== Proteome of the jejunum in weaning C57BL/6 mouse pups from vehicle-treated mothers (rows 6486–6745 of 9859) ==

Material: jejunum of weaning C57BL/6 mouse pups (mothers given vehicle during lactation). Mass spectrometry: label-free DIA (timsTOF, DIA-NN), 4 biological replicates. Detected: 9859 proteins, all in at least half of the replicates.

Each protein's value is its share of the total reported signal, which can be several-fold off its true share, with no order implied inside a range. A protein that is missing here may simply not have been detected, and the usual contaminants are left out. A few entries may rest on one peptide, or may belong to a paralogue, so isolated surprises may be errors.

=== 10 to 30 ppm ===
{"gene": "Aasdhppt", "description": "L-aminoadipate-semialdehyde dehydrogenase-phosphopantetheinyl transferase"}
{"gene": "Abcc4", "description": "ATP-binding cassette sub-family C member 4"}
{"gene": "Abhd13", "description": "Protein ABHD13"}
{"gene": "Abhd17a", "description": "Alpha/beta hydrolase domain-containing protein 17A"}
{"gene": "Actn3", "description": "Alpha-actinin-3"}
{"gene": "Actr6", "description": "Actin-related protein 6"}
{"gene": "Add2", "description": "Beta-adducin"}
{"gene": "Ago1", "description": "Protein argonaute-1"}
{"gene": "Alas1", "description": "5-aminolevulinate synthase, non-specific, mitochondrial"}
{"gene": "Ap5b1", "description": "AP-5 complex subunit beta-1"}
{"gene": "Apobr", "description": "Apolipoprotein B receptor"}
{"gene": "Apod", "description": "Apolipoprotein D"}
{"gene": "Arhgap25", "description": "Rho GTPase-activating protein 25"}
{"gene": "Arhgap35", "description": "Rho GTPase-activating protein 35"}
{"gene": "Arhgap42", "description": "Rho GTPase-activating protein 42"}
{"gene": "Arhgef10l", "description": "Rho guanine nucleotide exchange factor 10-like protein"}
{"gene": "Asap1", "description": "Arf-GAP with SH3 domain, ANK repeat and PH domain-containing protein 1"}
{"gene": "Asxl2", "description": "Putative Polycomb group protein ASXL2"}
{"gene": "Atg2b", "description": "Autophagy-related protein 2 homolog B"}
{"gene": "Atg4b", "description": "Cysteine protease ATG4B"}
{"gene": "Atg9a", "description": "Autophagy-related protein 9A"}
{"gene": "B3gat3", "description": "Galactosylgalactosylxylosylprotein 3-beta-glucuronosyltransferase 3"}
{"gene": "B3gnt7", "description": "UDP-GlcNAc:betaGal beta-1,3-N-acetylglucosaminyltransferase 7"}
{"gene": "B4galt4", "description": "Beta-1,4-galactosyltransferase 4"}
{"gene": "Bad", "description": "Bcl2-associated agonist of cell death"}
{"gene": "Bet1", "description": "BET1 homolog"}
{"gene": "Bloc1s4", "description": "Biogenesis of lysosome-related organelles complex 1 subunit 4"}
{"gene": "Bloc1s6", "description": "Biogenesis of lysosome-related organelles complex 1 subunit 6"}
{"gene": "C1qc", "description": "Complement C1q subcomponent subunit C"}
{"gene": "Caskin2", "description": "Caskin-2"}
{"gene": "Ccdc43", "description": "Coiled-coil domain-containing protein 43"}
{"gene": "Cd48", "description": "CD48 antigen"}
{"gene": "Cdc42ep4", "description": "Cdc42 effector protein 4"}
{"gene": "Cdk5rap1", "description": "Mitochondrial tRNA methylthiotransferase CDK5RAP1"}
{"gene": "Cdkn2b", "description": "Cyclin-dependent kinase 4 inhibitor B"}
{"gene": "Cdyl", "description": "Chromodomain Y-like protein"}
{"gene": "Chaf1a", "description": "Chromatin assembly factor 1 subunit A"}
{"gene": "Chd2", "description": "Chromodomain-helicase-DNA-binding protein 2"}
{"gene": "Chtf18", "description": "Chromosome transmission fidelity protein 18 homolog"}
{"gene": "Clcn5", "description": "H(+)/Cl(-) exchange transporter 5"}
{"gene": "Clstn1", "description": "Calsyntenin-1"}
{"gene": "Copz2", "description": "Coatomer subunit zeta-2"}
{"gene": "Cox4i2", "description": "Cytochrome c oxidase subunit 4 isoform 2, mitochondrial"}
{"gene": "Ctdspl", "description": "CTD small phosphatase-like protein"}
{"gene": "Ctnnbip1", "description": "Beta-catenin-interacting protein 1"}
{"gene": "Ctsf", "description": "Cathepsin F"}
{"gene": "Cul7", "description": "Cullin-7"}
{"gene": "Cyp39a1", "description": "24-hydroxycholesterol 7-alpha-hydroxylase"}
{"gene": "Cyp4f13", "description": "Cytochrome P450 CYP4F13"}
{"gene": "D3Ertd751e", "description": "UPF0462 protein C4orf33 homolog"}
{"gene": "Dao", "description": "D-amino-acid oxidase"}
{"gene": "Ddx10", "description": "Probable ATP-dependent RNA helicase DDX10"}
{"gene": "Ddx52", "description": "Probable ATP-dependent RNA helicase DDX52"}
{"gene": "Dgkb", "description": "Diacylglycerol kinase beta"}
{"gene": "Dhrsx", "description": "Polyprenol dehydrogenase"}
{"gene": "Dll1", "description": "Delta-like protein 1"}
{"gene": "Dnajc30", "description": "DnaJ homolog subfamily C member 30, mitochondrial"}
{"gene": "Dnase1", "description": "Deoxyribonuclease-1"}
{"gene": "Dsn1", "description": "Kinetochore-associated protein DSN1 homolog"}
{"gene": "Dvl2", "description": "Segment polarity protein dishevelled homolog DVL-2"}
{"gene": "Eepd1", "description": "Endonuclease/exonuclease/phosphatase family domain-containing protein 1"}
{"gene": "Elavl4", "description": "ELAV-like protein 4"}
{"gene": "Elof1", "description": "Transcription elongation factor 1 homolog"}
{"gene": "Epb41l1", "description": "Band 4.1-like protein 1"}
{"gene": "F3", "description": "Tissue factor"}
{"gene": "F830016B08Rik", "description": "Interferon-gamma-inducible GTPase Ifgga4 protein"}
{"gene": "Fam110c", "description": "Protein FAM110C"}
{"gene": "Fam151b", "description": "Protein FAM151B"}
{"gene": "Fas", "description": "Tumor necrosis factor receptor superfamily member 6"}
{"gene": "Fbxo38", "description": "F-box only protein 38"}
{"gene": "Fbxo4", "description": "F-box only protein 4"}
{"gene": "Fgf2", "description": "Fibroblast growth factor 2"}
{"gene": "Fgfr1op2", "description": "FGFR1 oncogene partner 2 homolog"}
{"gene": "Fkbpl", "description": "FK506-binding protein-like"}
{"gene": "Fosl2", "description": "Fos-related antigen 2"}
{"gene": "Fpgs", "description": "Folylpolyglutamate synthase, mitochondrial"}
{"gene": "Fyb1", "description": "FYN-binding protein 1"}
{"gene": "Galc", "description": "Galactocerebrosidase"}
{"gene": "Gcg", "description": "Pro-glucagon"}
{"gene": "Gdpgp1", "description": "GDP-D-glucose phosphorylase 1"}
{"gene": "Gfap", "description": "Glial fibrillary acidic protein"}
{"gene": "Ggnbp2", "description": "Gametogenetin-binding protein 2"}
{"gene": "Gle1", "description": "mRNA export factor GLE1"}
{"gene": "Glmn", "description": "Glomulin"}
{"gene": "Gng3", "description": "Guanine nucleotide-binding protein G(I)/G(S)/G(O) subunit gamma-3"}
{"gene": "Gng4", "description": "Guanine nucleotide-binding protein G(I)/G(S)/G(O) subunit gamma-4"}
{"gene": "Gnl3l", "description": "Guanine nucleotide-binding protein-like 3-like protein"}
{"gene": "Gpam", "description": "Glycerol-3-phosphate acyltransferase 1, mitochondrial"}
{"gene": "Gpc6", "description": "Glypican-6"}
{"gene": "Gpr107", "description": "Protein GPR107"}
{"gene": "Gramd4", "description": "GRAM domain-containing protein 4"}
{"gene": "H2-M3", "description": "Histocompatibility 2, M region locus 3"}
{"gene": "H2-Q1", "description": "Histocompatibility 2, Q region locus 1"}
{"gene": "Haus3", "description": "HAUS augmin-like complex subunit 3"}
{"gene": "Hdac6", "description": "Protein deacetylase HDAC6"}
{"gene": "Heatr6", "description": "HEAT repeat-containing protein 6"}
{"gene": "Hgfac", "description": "Hepatocyte growth factor activator serine protease"}
{"gene": "Hsd11b2", "description": "11-beta-hydroxysteroid dehydrogenase type 2"}
{"gene": "Icmt", "description": "Protein-S-isoprenylcysteine O-methyltransferase"}
{"gene": "Ifi205a", "description": "Interferon-activable protein 205-A"}
{"gene": "Igfbp1", "description": "Insulin-like growth factor-binding protein 1"}
{"gene": "Igfbp3", "description": "Insulin-like growth factor-binding protein 3"}
{"gene": "Il17ra", "description": "Interleukin-17 receptor A"}
{"gene": "Il6st", "description": "Interleukin-6 receptor subunit beta"}
{"gene": "Itga11", "description": "Integrin alpha-11"}
{"gene": "Kdm2b", "description": "Lysine-specific demethylase 2B"}
{"gene": "Kdr", "description": "Vascular endothelial growth factor receptor 2"}
{"gene": "Kif3a", "description": "Kinesin-like protein KIF3A"}
{"gene": "Klf13", "description": "Krueppel-like factor 13"}
{"gene": "Klf5", "description": "Krueppel-like factor 5"}
{"gene": "Klhl42", "description": "Kelch-like protein 42"}
{"gene": "Kntc1", "description": "Kinetochore-associated protein 1"}
{"gene": "Ldb1", "description": "LIM domain-binding protein 1"}
{"gene": "Loxhd1", "description": "Lipoxygenase homology domain-containing protein 1"}
{"gene": "Lyplal1", "description": "Lysophospholipase-like protein 1"}
{"gene": "Madd", "description": "MAP kinase-activating death domain protein"}
{"gene": "Map3k7", "description": "Mitogen-activated protein kinase kinase kinase 7"}
{"gene": "Mast2", "description": "Microtubule-associated serine/threonine-protein kinase 2"}
{"gene": "Mau2", "description": "MAU2 chromatid cohesion factor homolog"}
{"gene": "Mbl2", "description": "Mannose-binding protein C"}
{"gene": "Med13", "description": "Mediator of RNA polymerase II transcription subunit 13"}
{"gene": "Mertk", "description": "Tyrosine-protein kinase Mer"}
{"gene": "Mgst2", "description": "Microsomal glutathione S-transferase 2"}
{"gene": "Mideas", "description": "Mitotic deacetylase associated SANT domain protein"}
{"gene": "Mief1", "description": "Mitochondrial dynamics protein MID51"}
{"gene": "Mndal", "description": "Myeloid cell nuclear differentiation antigen-like protein"}
{"gene": "Mospd2", "description": "Motile sperm domain-containing protein 2"}
{"gene": "Mphosph6", "description": "M-phase phosphoprotein 6"}
{"gene": "mt-Co3", "description": "Cytochrome c oxidase subunit 3"}
{"gene": "Mtnd1", "description": "NADH-ubiquinone oxidoreductase chain 1"}
{"gene": "Myo5a", "description": "Unconventional myosin-Va"}
{"gene": "Myo9a", "description": "Unconventional myosin-IXa"}
{"gene": "Mzt1", "description": "Mitotic-spindle organizing protein 1"}
{"gene": "Nat8f4", "description": "N-acetyltransferase 8 (GCN5-related) family member 4"}
{"gene": "Ncaph2", "description": "Condensin-2 complex subunit H2"}
{"gene": "Nckap1l", "description": "Nck-associated protein 1-like"}
{"gene": "Nckipsd", "description": "NCK-interacting protein with SH3 domain"}
{"gene": "Ncoa1", "description": "Nuclear receptor coactivator 1"}
{"gene": "Nf1", "description": "Neurofibromin"}
{"gene": "Nfatc2ip", "description": "NFATC2-interacting protein"}
{"gene": "Nfic", "description": "Nuclear factor 1 C-type"}
{"gene": "Nsd2", "description": "Histone-lysine N-methyltransferase NSD2"}
{"gene": "Nxn", "description": "Nucleoredoxin"}
{"gene": "Obp1b", "description": "Odorant-binding protein 1b"}
{"gene": "Optn", "description": "Optineurin"}
{"gene": "Osbpl8", "description": "Oxysterol-binding protein-related protein 8"}
{"gene": "P10404", "description": "MLV-related proviral Env polyprotein"}
{"gene": "P3h3", "description": "Prolyl 3-hydroxylase 3"}
{"gene": "Pacs2", "description": "Phosphofurin acidic cluster sorting protein 2"}
{"gene": "Pbld1", "description": "Phenazine biosynthesis-like domain-containing protein 1"}
{"gene": "Pcp4", "description": "Calmodulin regulator protein PCP4"}
{"gene": "Peli1", "description": "E3 ubiquitin-protein ligase pellino homolog 1"}
{"gene": "Phf8", "description": "Histone lysine demethylase PHF8"}
{"gene": "Phldb2", "description": "Pleckstrin homology-like domain family B member 2"}
{"gene": "Pigbos1", "description": "MCG1034862"}
{"gene": "Pigh", "description": "Phosphatidylinositol N-acetylglucosaminyltransferase subunit H"}
{"gene": "Pik3ap1", "description": "Phosphoinositide 3-kinase adapter protein 1"}
{"gene": "Plek2", "description": "Pleckstrin-2"}
{"gene": "Pms1", "description": "PMS1 homolog 1, mismatch repair system component"}
{"gene": "Polr3d", "description": "DNA-directed RNA polymerase III subunit RPC4"}
{"gene": "Polr3e", "description": "DNA-directed RNA polymerase III subunit RPC5"}
{"gene": "Pomgnt2", "description": "Protein O-linked-mannose beta-1,4-N-acetylglucosaminyltransferase 2"}
{"gene": "Pop5", "description": "Ribonuclease P/MRP protein subunit POP5"}
{"gene": "Ppip5k1", "description": "Inositol hexakisphosphate and diphosphoinositol-pentakisphosphate kinase 1"}
{"gene": "Ppl", "description": "Periplakin"}
{"gene": "Ppm1f", "description": "Protein phosphatase 1F"}
{"gene": "Ppp1r13b", "description": "Apoptosis-stimulating of p53 protein 1"}
{"gene": "Ppp1r18", "description": "Phostensin"}
{"gene": "Prelid1", "description": "PRELI domain-containing protein 1, mitochondrial"}
{"gene": "Ptprm", "description": "Receptor-type tyrosine-protein phosphatase mu"}
{"gene": "Q5EBG8", "description": "Uncharacterized protein C1orf50 homolog"}
{"gene": "Ralgps2", "description": "Ras-specific guanine nucleotide-releasing factor RalGPS2"}
{"gene": "Rasgrp2", "description": "RAS guanyl-releasing protein 2"}
{"gene": "Rbpms2", "description": "RNA-binding protein with multiple splicing 2"}
{"gene": "Reg2", "description": "Lithostathine-2"}
{"gene": "Renbp", "description": "N-acylglucosamine 2-epimerase"}
{"gene": "Rflnb", "description": "Refilin-B"}
{"gene": "Rft1", "description": "Man(5)GlcNAc(2)-PP-dolichol translocation protein RFT1"}
{"gene": "Rhof", "description": "Rho-related GTP-binding protein RhoF"}
{"gene": "Rictor", "description": "Rapamycin-insensitive companion of mTOR"}
{"gene": "Rilp", "description": "Rab-interacting lysosomal protein"}
{"gene": "Rnf115", "description": "E3 ubiquitin-protein ligase RNF115"}
{"gene": "Rnf214", "description": "RING finger protein 214"}
{"gene": "Rnpc3", "description": "RNA-binding region-containing protein 3"}
{"gene": "Robo2", "description": "Roundabout homolog 2"}
{"gene": "Rpusd2", "description": "Pseudouridylate synthase RPUSD2"}
{"gene": "Sapcd2", "description": "Suppressor APC domain-containing protein 2"}
{"gene": "Sash1", "description": "SAM and SH3 domain-containing protein 1"}
{"gene": "Sash3", "description": "SAM and SH3 domain-containing protein 3"}
{"gene": "Sbno2", "description": "Protein strawberry notch homolog 2"}
{"gene": "Selenok", "description": "Selenoprotein K"}
{"gene": "Sema6a", "description": "Semaphorin-6A"}
{"gene": "Setd6", "description": "N-lysine methyltransferase SETD6"}
{"gene": "Sfr1", "description": "Swi5-dependent recombination DNA repair protein 1 homolog"}
{"gene": "Sh3bgr", "description": "SH3 domain-binding glutamic acid-rich protein"}
{"gene": "Sh3bp4", "description": "SH3 domain-binding protein 4"}
{"gene": "Shfl", "description": "Shiftless antiviral inhibitor of ribosomal frameshifting protein homolog"}
{"gene": "Slc23a4", "description": "Solute carrier family 23 member 4"}
{"gene": "Slc25a28", "description": "Mitoferrin-2"}
{"gene": "Slc27a1", "description": "Long-chain fatty acid transport protein 1"}
{"gene": "Slc35a1", "description": "CMP-sialic acid transporter"}
{"gene": "Slc35b1", "description": "Solute carrier family 35 member B1"}
{"gene": "Slc44a3", "description": "Choline transporter-like protein 3"}
{"gene": "Slc4a2", "description": "Anion exchange protein 2"}
{"gene": "Slc52a2", "description": "Solute carrier family 52, riboflavin transporter, member 2"}
{"gene": "Slc5a4b", "description": "Solute carrier family 5 member 4B"}
{"gene": "Slc7a9", "description": "b(0,+)-type amino acid transporter 1"}
{"gene": "Smim12", "description": "Small integral membrane protein 12"}
{"gene": "Smyd3", "description": "Histone-lysine N-methyltransferase SMYD3"}
{"gene": "Sphk1", "description": "Sphingosine kinase 1"}
{"gene": "Ssbp2", "description": "Single-stranded DNA-binding protein 2"}
{"gene": "St6galnac2", "description": "Alpha-N-acetylgalactosaminide alpha-2,6-sialyltransferase 2"}
{"gene": "Stk38l", "description": "Serine/threonine-protein kinase 38-like"}
{"gene": "Stx16", "description": "Syntaxin-16"}
{"gene": "Syn3", "description": "Synapsin-3"}
{"gene": "Synrg", "description": "Synergin gamma"}
{"gene": "Tada2b", "description": "Transcriptional adaptor 2B"}
{"gene": "Tars3", "description": "Threonine--tRNA ligase 2, cytoplasmic"}
{"gene": "Tdp1", "description": "Tyrosyl-DNA phosphodiesterase 1"}
{"gene": "Tdp2", "description": "Tyrosyl-DNA phosphodiesterase 2"}
{"gene": "Tecpr1", "description": "Tectonin beta-propeller repeat-containing protein 1"}
{"gene": "Telo2", "description": "Telomere length regulation protein TEL2 homolog"}
{"gene": "Tesk2", "description": "Dual specificity testis-specific protein kinase 2"}
{"gene": "Tgfbr2", "description": "TGF-beta receptor type-2"}
{"gene": "Thbs4", "description": "Thrombospondin-4"}
{"gene": "Tifa", "description": "TRAF-interacting protein with FHA domain-containing protein A"}
{"gene": "Tjap1", "description": "Tight junction-associated protein 1"}
{"gene": "Tmed1", "description": "Transmembrane emp24 domain-containing protein 1"}
{"gene": "Tmed8", "description": "Protein TMED8"}
{"gene": "Tmem119", "description": "Transmembrane protein 119"}
{"gene": "Tmem165", "description": "Putative divalent cation/proton antiporter TMEM165"}
{"gene": "Tmem168", "description": "Transmembrane protein 168"}
{"gene": "Tmem245", "description": "Transmembrane protein 245"}
{"gene": "Tmem63a", "description": "Mechanosensitive cation channel TMEM63A"}
{"gene": "Traf6", "description": "TNF receptor-associated factor 6"}
{"gene": "Trim27", "description": "Zinc finger protein RFP"}
{"gene": "Trim3", "description": "Tripartite motif-containing protein 3"}
{"gene": "Tspan2", "description": "Tetraspanin-2"}
{"gene": "Ttc7a", "description": "Tetratricopeptide repeat protein 7A"}
{"gene": "Ttc7b", "description": "Tetratricopeptide repeat protein 7B"}
{"gene": "Txnl4a", "description": "Thioredoxin-like protein 4A"}
{"gene": "Tymp", "description": "Thymidine phosphorylase"}
{"gene": "Tyw5", "description": "tRNA wybutosine-synthesizing protein 5"}
{"gene": "Ugt1a6", "description": "UDP-glucuronosyltransferase 1A6"}
{"gene": "Urb2", "description": "URB2 ribosome biogenesis 2 homolog (S. cerevisiae)"}
{"gene": "Vnn1", "description": "Pantetheinase"}
{"gene": "Wbp4", "description": "WW domain-binding protein 4"}
{"gene": "Wdr81", "description": "WD repeat-containing protein 81"}
{"gene": "Wdr91", "description": "WD repeat-containing protein 91"}
{"gene": "Xylt2", "description": "Xylosyltransferase 2"}
{"gene": "Zcchc17", "description": "Zinc finger CCHC domain-containing protein 17"}
{"gene": "Zcchc2", "description": "Zinc finger CCHC domain-containing protein 2"}
{"gene": "Zdhhc6", "description": "Palmitoyltransferase ZDHHC6"}
{"gene": "Zfand2b", "description": "AN1-type zinc finger protein 2B"}
{"gene": "Zfp91", "description": "E3 ubiquitin-protein ligase ZFP91"}
{"gene": "Zfpm1", "description": "Zinc finger protein ZFPM1"}
{"gene": "Znf143", "description": "Zinc finger protein 143"}
{"gene": "Znf526", "description": "Zinc finger protein 526"}
{"gene": "Znhit2", "description": "Zinc finger HIT domain-containing protein 2"}
{"gene": "Znhit6", "description": "Box C/D snoRNA protein 1"}